Zinc finger protein 780B (ZNF780B), Homo sapiens

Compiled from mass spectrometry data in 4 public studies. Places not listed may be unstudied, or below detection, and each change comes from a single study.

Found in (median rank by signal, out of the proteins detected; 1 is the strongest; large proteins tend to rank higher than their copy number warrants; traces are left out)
  SW1463 cells	#3000 of 8600 (1 study)
  T-REx-293 cells	#5900 of 8900 (1 study)

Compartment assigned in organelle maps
  cytosol (UniProt gives nucleus)	U2OS cells

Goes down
  IFN-γ (48 h) vs no IFN-γ, both with negative control siRNA, in human NCI-H1944 lung adenocarcinoma cells: 1.5× (n=3)